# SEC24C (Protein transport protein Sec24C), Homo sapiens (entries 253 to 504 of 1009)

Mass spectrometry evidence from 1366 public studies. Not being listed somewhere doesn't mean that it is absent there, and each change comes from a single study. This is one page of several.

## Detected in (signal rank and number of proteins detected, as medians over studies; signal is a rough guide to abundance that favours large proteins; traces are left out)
urothelial cells | rank 1200 of 7500 (1 study)
liver endothelial cells | rank 1300 of 8400 (1 study)
HFFF-TERT fibroblasts (Homo sapiens with Human betaherpesvirus 5) | rank 1100 of 7000 (2 studies, 1100 to 1200)
SiHa cells (Homo sapiens with Human papillomavirus type 16) | rank 860 of 3900 (1 study)
EA.hy926 cells | rank 1200 of 7900 (2 studies, 970 to 1500)
brain endothelial cells | rank 1300 of 8500 (1 study)
prefrontal cortex | rank 1300 of 8500 (1 study)
fibroblasts (Homo sapiens with Murine respirovirus) | rank 1200 of 7300 (1 study)
Hs 578T cells | rank 1000 of 5600 (2 studies)
astrocytes | rank 870 of 4000 (3 studies, 650 to 1600)
dermal microvascular endothelial cells | rank 1100 of 6700 (2 studies, 960 to 1300)
OKF6/TERT1 cells | rank 890 of 4100 (1 study)
hepatic stellate cells | rank 1100 of 6400 (1 study)
HCCLM3 cells | rank 1100 of 5800 (1 study)
trophoblast stem cells | rank 1000 of 5200 (2 studies, 760 to 1200)
lung adenocarcinoma cells | rank 1200 of 7100 (2 studies, 940 to 1400)
LN-229 cells | rank 750 of 2900 (1 study)
SUM159PT cells | rank 1000 of 5600 (5 studies, 610 to 1700)
HFE145 cells | rank 680 of 2400 (1 study)
induced hepatocytes | rank 1100 of 5900 (1 study)
DU145 cells | rank 1100 of 6200 (2 studies, 640 to 1600)
MM.1S cells | rank 1000 of 5400 (7 studies, 850 to 1400)
AGS cells | rank 1000 of 5300 (3 studies, 970 to 1000)
22Rv1 cells | rank 1000 of 5100 (9 studies, middle half 940 to 1200)
KURAMOCHI cells | rank 1000 of 5100 (1 study)
A549 cells (Homo sapiens with Influenza A virus) | rank 1200 of 7100 (4 studies, 950 to 1400)
MOLT-4 cells | rank 1100 of 5600 (2 studies, 890 to 1200)
fibroblasts | rank 1100 of 5700 (6 studies, 820 to 1600)
choroid plexus organoids | rank 1100 of 6300 (1 study)
Panc-1 cells | rank 1100 of 5600 (8 studies, middle half 1000 to 1200)
OCI-Ly1 cells | rank 1300 of 7900 (1 study)
glioma stem cells | rank 1200 of 7000 (3 studies, 840 to 1400)
iPSC-derived neural stem cells (Homo sapiens with Zika virus) | rank 550 of 1500 (1 study)
synovial fibroblasts | rank 1100 of 6000 (1 study)
Jurkat cells | rank 1100 of 6200 (17 studies, middle half 980 to 1600)
Huh7 cells (Homo sapiens with Severe acute respiratory syndrome coronavirus 2) | rank 1100 of 5900 (2 studies, 890 to 1300)
SW620 cells | rank 1000 of 5000 (6 studies, 740 to 1700)
CHP-212 cells | rank 620 of 1900 (1 study)
H1792 cells | rank 770 of 2900 (1 study)
MV4-11 cells | rank 1100 of 6300 (6 studies, 790 to 2200)
MRC-5 cells | rank 990 of 4700 (2 studies, 720 to 1300)
GSC456 glioblastoma stem cells | rank 1200 of 7000 (1 study)
HEK293 Flp-In cells | rank 1300 of 8400 (1 study)
OVCAR-3 cells | rank 1300 of 8700 (2 studies, 1100 to 1600)
paraganglioma | rank 850 of 3500 (1 study)
peripheral blood leukocytes | rank 920 of 4100 (1 study)
AC16 cells | rank 1200 of 6500 (2 studies, 1100 to 1200)
T-REx-293 cells | rank 1200 of 7100 (2 studies, 940 to 1500)
BT-474 cells | rank 1100 of 5800 (4 studies, 420 to 1400)
ARPE-19 cells | rank 1200 of 6600 (2 studies, 780 to 1600)
BT40 cells | rank 990 of 4600 (1 study)
liver metastasis | rank 1200 of 7000 (1 study)
RT-112 cells | rank 740 of 2600 (2 studies, 530 to 950)
articular chondrocytes | rank 1200 of 7200 (1 study)
MEG-01 cells | rank 1200 of 7300 (2 studies, 1200 to 1300)
KYSE-270 cells | rank 1300 of 8300 (1 study)
Ramos cells | rank 980 of 4500 (5 studies, 730 to 1200)
bone marrow mesenchymal stem cells | rank 1100 of 5500 (2 studies)
lung tumor | rank 1000 of 4700 (5 studies, 470 to 2900)
SCaBER cells | rank 1100 of 5400 (1 study)
C1R cells | rank 700 of 2200 (1 study)
LX-2 cells | rank 1300 of 7300 (2 studies, 920 to 1600)
HL-60 cells | rank 1100 of 5400 (5 studies, 520 to 1500)
premotor cortex | rank 890 of 3700 (1 study)
stem cell-derived cardiomyocyte aggregates | rank 930 of 4000 (1 study)
lung endothelial cells | rank 1400 of 8500 (1 study)
HFFF-TERT fibroblasts (Homo sapiens with human cytomegalovirus) | rank 1100 of 5800 (1 study)
NIH:OVCAR-3 cells | rank 1000 of 4900 (1 study)
skin-derived mast cells | rank 950 of 4100 (1 study)
SD-1 cells | rank 1100 of 5700 (1 study)
CD4+ T cells | rank 1100 of 5200 (4 studies, 610 to 2600)
ERα-CALUX cells | rank 1000 of 4700 (1 study)
dermal lymphatic endothelial cells | rank 1000 of 4600 (1 study)
iPSC-derived cortical neurons | rank 1100 of 5500 (2 studies, 1000 to 1200)
neural progenitor cells | rank 1200 of 6500 (4 studies, 900 to 1600)
MCF-7 cells | rank 970 of 4200 (34 studies, middle half 760 to 1100)
SK-OV-3 cells | rank 990 of 4400 (4 studies, 930 to 1400)
BT-20 cells | rank 1200 of 6000 (2 studies)
GP2d cells | rank 1200 of 6200 (1 study)
kidney cortex | rank 840 of 3100 (3 studies, 490 to 1200)
WPMY-1 cells | rank 840 of 3100 (1 study)
LS174T cells | rank 1000 of 4700 (2 studies, 850 to 1200)
kidney endothelial cells | rank 1400 of 8500 (1 study)
gastric cancer cell lines | rank 1300 of 7500 (1 study)
mesangial cells | rank 1300 of 6800 (1 study)
SK-MEL-28 cells | rank 1300 of 7000 (2 studies, 1100 to 1500)
exocrine pancreas parenchyma | rank 750 of 2500 (1 study)
HFFF-TERT fibroblasts | rank 1300 of 6900 (2 studies, 950 to 1600)
AML cells | rank 1200 of 5800 (4 studies, 470 to 1700)
H4 neuroglioma cells | rank 910 of 3500 (1 study)
HFFF-TERT fibroblasts (Homo sapiens with Vaccinia virus) | rank 1300 of 6900 (2 studies, 1000 to 1600)
coronary artery endothelial cells | rank 970 of 3900 (4 studies, 790 to 1100)
MDA-MB-231 cells | rank 1000 of 4200 (37 studies, middle half 780 to 1300)
Tig120 fibroblasts | rank 910 of 3500 (1 study)
HBEC3-KT cells | rank 1100 of 4600 (1 study)
skin fibroblasts | rank 990 of 4100 (9 studies, middle half 790 to 1600)
Caco-2 cells (Homo sapiens with Severe acute respiratory syndrome coronavirus 2) | rank 1100 of 5100 (4 studies, 800 to 1500)
MO3.13 cells | rank 770 of 2400 (2 studies, 530 to 1000)
skin mast cells | rank 840 of 2900 (1 study)
SKOV3-IP1 cells | rank 1200 of 6300 (1 study)
LNCaP-abl cells | rank 680 of 1900 (1 study)
osteoblasts | rank 1300 of 7100 (1 study)
MM6 cells | rank 1200 of 5900 (1 study)
colon | rank 1000 of 4400 (6 studies, 700 to 1800)
THP-1 macrophages | rank 1100 of 4800 (8 studies, middle half 940 to 1400)
PNT1A cells | rank 1200 of 5300 (1 study)
BJ fibroblasts | rank 790 of 2500 (1 study)
HaCaT cells | rank 1100 of 4900 (6 studies, 850 to 1500)
EOL-1 cells | rank 1200 of 5900 (1 study)
HT-1080 cells | rank 1100 of 5000 (5 studies, 630 to 1700)
92-1 cells | rank 870 of 2900 (1 study)
Mono-Mac-6 cells | rank 1200 of 6000 (1 study)
HFF-1 cells | rank 1100 of 4700 (4 studies, 840 to 1400)
cytotrophoblast progenitor cells | rank 870 of 2900 (1 study)
KM12L4a cells | rank 1200 of 5600 (1 study)
pancreatic β-like cell spheroids | rank 780 of 2400 (1 study)
Flp-In 293 cells | rank 1400 of 7700 (1 study)
liver spheroids | rank 980 of 3700 (2 studies, 840 to 1100)
H226 cells | rank 910 of 3100 (1 study)
melanoma | rank 1400 of 7300 (3 studies, 870 to 1900)
SH-SY5Y cells | rank 1400 of 7100 (15 studies, middle half 980 to 1500)
tumor pericytes | rank 1200 of 5600 (1 study)
KGN cells | rank 1000 of 4100 (3 studies, 810 to 1200)
peripheral blood leukemia cells | rank 1200 of 5600 (3 studies, 1100 to 1300)
SNU-387 cells | rank 1300 of 6300 (2 studies)
Caki-2 cells | rank 930 of 3300 (1 study)
induced pluripotent stem cells | rank 1400 of 7000 (20 studies, middle half 1200 to 1700)
naive T cells | rank 1200 of 5400 (1 study)
kidney tubulointerstitium | rank 1400 of 6800 (1 study)
KG-1a cells | rank 1300 of 6000 (1 study)
NCH82 cells | rank 830 of 2600 (1 study)
germinal vesicle oocytes | rank 1300 of 6000 (1 study)
liver | rank 1100 of 4700 (21 studies, middle half 950 to 1400)
intrahepatic cholangiocarcinoma cell lines | rank 850 of 2700 (1 study)
trophectoderm stem cells | rank 900 of 3000 (1 study)
epithelium overlying fibroblastic foci | rank 830 of 2500 (1 study)
AsPC-1 cells | rank 1000 of 4000 (3 studies, 830 to 1100)
IGROV1 cells | rank 1200 of 5200 (1 study)
293T cells | rank 1200 of 5400 (2 studies, 820 to 1600)
A2780 cells | rank 1400 of 7300 (3 studies, 1400 to 1900)
SK-BR-3 cells | rank 1200 of 5600 (3 studies, 260 to 1500)
HLE-B3 cells | rank 1100 of 4600 (1 study)
THP-1 cells | rank 1100 of 4400 (18 studies, middle half 920 to 1300)
BT12 cells | rank 820 of 2400 (1 study)
OCI-AML2 cells | rank 1200 of 5200 (2 studies, 1100 to 1400)
pluripotent stem cell-derived neurons | rank 1100 of 4100 (1 study)
skull | rank 1100 of 4200 (2 studies, 850 to 1300)
CD8+ T cells | rank 870 of 2600 (3 studies, 510 to 960)
pancreatic tumor | rank 1200 of 5100 (4 studies, 840 to 2000)
hepatocyte-like cells | rank 970 of 3300 (1 study)
HAP1 cells | rank 1400 of 7000 (12 studies, middle half 1200 to 1500)
hepatocytes | rank 1000 of 3500 (7 studies, 910 to 1700)
low-density neutrophils | rank 970 of 3200 (1 study)
colorectal adenoma | rank 1200 of 5200 (2 studies, 900 to 1600)
colon mucosa | rank 1000 of 3700 (4 studies, 870 to 1300)
SKM-1 cells | rank 1300 of 6000 (1 study)
prostate cancer cells | rank 1200 of 4500 (4 studies, 250 to 2100)
cultured adipocytes | rank 1300 of 6000 (1 study)
CD3+ T cells | rank 960 of 3100 (1 study)
lung | rank 1100 of 4000 (8 studies, middle half 690 to 1500)
Ishikawa cells | rank 1300 of 5400 (2 studies, 850 to 1700)
HCC1937 cells | rank 1100 of 4100 (1 study)
cerebral organoids | rank 1300 of 5700 (8 studies, middle half 1000 to 1500)
HT-29 cells | rank 1500 of 7100 (6 studies, 1300 to 2400)
RPE1 cells | rank 950 of 3000 (5 studies, 840 to 1600)
bronchial epithelial cells | rank 1100 of 3700 (3 studies, 860 to 1400)
glioblastoma cells | rank 1200 of 5000 (6 studies, 670 to 2200)
iPSC-derived neurons | rank 1400 of 6800 (6 studies, 790 to 2200)
adipose tissue mast cells | rank 940 of 3000 (1 study)
Caki-1 cells | rank 920 of 2800 (2 studies, 880 to 950)
small airway | rank 890 of 2600 (1 study)
NB4 cells | rank 1200 of 4900 (2 studies, 1200 to 1300)
UPMD2 cells | rank 980 of 3200 (1 study)
foreskin fibroblasts | rank 950 of 3000 (3 studies, 650 to 1500)
PEER cells | rank 1000 of 3400 (1 study)
myoblasts (Homo sapiens with Zika virus) | rank 1000 of 3300 (1 study)
OCI-AML5 cells | rank 1300 of 5900 (1 study)
3D bone model | rank 1000 of 3300 (1 study)
CD4+ CAR-T cells | rank 1200 of 5100 (1 study)
myoblasts | rank 910 of 2700 (2 studies, 800 to 1000)
MDA-MB-435 cells | rank 790 of 2000 (1 study)
ACHN cells | rank 1000 of 3400 (1 study)
dermal fibroblasts | rank 1300 of 5300 (10 studies, middle half 860 to 1700)
THP-1 cells (Homo sapiens with Mycobacterium marinum) | rank 970 of 3100 (1 study)
HEK293 cells | rank 1400 of 5900 (49 studies, middle half 1000 to 1700)
RKO cells | rank 1200 of 4700 (8 studies, middle half 1100 to 1500)
JSQ-3 cells | rank 1000 of 3300 (1 study)
2102Ep cells | rank 1000 of 3200 (1 study)
esophagus | rank 1000 of 3400 (5 studies, 730 to 1300)
NUGC-4 cells | rank 850 of 2300 (1 study)
OV81.2 cells | rank 1500 of 7200 (1 study)
A375 cells | rank 1300 of 5600 (14 studies, middle half 1200 to 1500)
JHOC-5 cells | rank 1500 of 6900 (2 studies, 980 to 1900)
monocytes (Homo sapiens with Zika virus) | rank 940 of 2800 (1 study)
bronchial epithelial cells (Homo sapiens with Severe acute respiratory syndrome coronavirus 2) | rank 1300 of 5400 (1 study)
A549-ACE2 cells | rank 1300 of 5700 (3 studies, 1300 to 1400)
MIA PaCa-2 cells | rank 1300 of 5200 (12 studies, middle half 1100 to 1400)
acute myeloid leukemia cells | rank 1200 of 4300 (1 study)
ME-1 cells | rank 1400 of 5800 (1 study)
MelJuSo cells | rank 1300 of 5000 (2 studies, 950 to 1600)
iPSC-derived cardiomyocyte differentiation culture | rank 1200 of 4400 (1 study)
PL-21 cells | rank 1400 of 5700 (1 study)
T cells | rank 1100 of 3700 (7 studies, 580 to 1600)
ES-2 cells | rank 1200 of 4800 (1 study)
primary hepatocytes | rank 1300 of 4900 (3 studies, 1100 to 1300)
monocyte-derived macrophages | rank 1300 of 5000 (8 studies, middle half 1100 to 1600)
monocyte-derived mature dendritic cells (Homo sapiens with Human alphaherpesvirus 1) | rank 1100 of 3900 (1 study)
iPSC-derived dopaminergic neurons | rank 1700 of 8800 (1 study)
mature monocyte-derived dendritic cells (Homo sapiens with human herpesvirus 1) | rank 1100 of 3800 (1 study)
MEL202 R625G-DEG cells | rank 1600 of 7900 (1 study)
bronchial epithelial cells (Homo sapiens with Severe acute respiratory syndrome-related coronavirus) | rank 1300 of 5400 (1 study)
CD8+ T cell clones | rank 960 of 2800 (1 study)
HEK293T cells | rank 1300 of 5400 (43 studies, middle half 1100 to 1700)
ML-2 cells | rank 1400 of 5800 (1 study)
monocyte-derived mature dendritic cells (Homo sapiens with Human alphaherpesvirus 2) | rank 1100 of 3900 (1 study)
mesenchymal stem cells | rank 1300 of 4800 (4 studies, 900 to 1800)
peripheral blood AML blasts | rank 1400 of 5500 (1 study)
U937 cells | rank 1300 of 5400 (6 studies, 590 to 1800)
umbilical vein endothelial cells | rank 1200 of 4100 (6 studies, 890 to 1900)
HUVEC-CS cells | rank 1400 of 5900 (1 study)
DLD-1 cells | rank 1100 of 3800 (9 studies, middle half 990 to 1300)
SK-N-BE(2) cells | rank 1500 of 6600 (2 studies, 1300 to 1600)
HSB-2 cells | rank 1100 of 3300 (1 study)
embryonic stem cells | rank 1500 of 7100 (6 studies, 930 to 1900)
prostate | rank 930 of 2500 (3 studies, 710 to 1500)
A549 cells (Homo sapiens with Severe acute respiratory syndrome coronavirus 2) | rank 1200 of 4100 (4 studies, 860 to 1400)
epidermis of skin equivalent | rank 1100 of 3700 (1 study)
pancreatic tumor epithelium | rank 1000 of 3200 (1 study)
cortical plate | rank 940 of 2600 (1 study)
ALL-SIL cells | rank 1100 of 3300 (1 study)
MCF10A cells | rank 1200 of 4500 (10 studies, middle half 890 to 1500)
thyroid gland | rank 1200 of 4100 (2 studies, 1100 to 1300)
intestine | rank 940 of 2600 (1 study)
naive pluripotent stem cells | rank 1200 of 4300 (1 study)
RS4;11 cells | rank 1400 of 5800 (1 study)
osteosarcoma cells | rank 1600 of 7100 (1 study)
SW480 cells | rank 1500 of 6500 (9 studies, middle half 1100 to 1600)
WI-38 cells | rank 930 of 2500 (1 study)
iPSC-derived myoblasts | rank 1400 of 5700 (1 study)
BE(2)-C cells | rank 1400 of 5400 (2 studies, 970 to 1800)
KARPAS-45 cells | rank 1100 of 3400 (1 study)
MOLM-13 cells | rank 1300 of 4800 (4 studies, 680 to 1600)
SQ20B cells | rank 1100 of 3200 (1 study)
PLB-985 cells | rank 1400 of 5900 (1 study)
CCRF-CEM cells | rank 1100 of 3600 (1 study)
LOUCY cells | rank 1100 of 3600 (1 study)
gingival crevicular fluid (Homo sapiens with microbial community) | rank 930 of 2500 (1 study)
HPAF-II cells | rank 980 of 2700 (3 studies, 960 to 1400)
2-cell embryo | rank 1500 of 6100 (1 study)
meibomian gland carcinoma cells | rank 1200 of 3800 (1 study)
ECRF24 cells | rank 1100 of 3300 (1 study)
ileum | rank 1100 of 3500 (1 study)